**USB1 (U6 snRNA phosphodiesterase 1), Saccharomyces cerevisiae [Q12208]**

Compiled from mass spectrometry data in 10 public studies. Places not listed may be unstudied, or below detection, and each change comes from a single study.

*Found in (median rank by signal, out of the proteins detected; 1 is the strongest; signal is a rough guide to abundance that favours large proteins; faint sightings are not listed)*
- cultured cells	rank 2600 of 4200 (8 studies, middle half 2300 to 2900)

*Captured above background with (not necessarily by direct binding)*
- FLAG-tagged Jlp2 pull-down vs HA-tagged Jlp2 control — anti-FLAG pull-downs from Saccharomyces cerevisiae cells — 6.1× (n=4)
- TurboID-V5-Rts3 vs TurboID-V5-Envy — streptavidin pull-downs from biotin-labelled Saccharomyces cerevisiae cells treated with rapamycin (200 ng/ml, 30 min) — 2.6× (n=3)
- TurboID-V5-Rts3 vs NLS-TurboID-V5-Envy — streptavidin pull-downs from biotin-labelled Saccharomyces cerevisiae cells treated with rapamycin (200 ng/ml, 30 min) — 2.3× (n=3)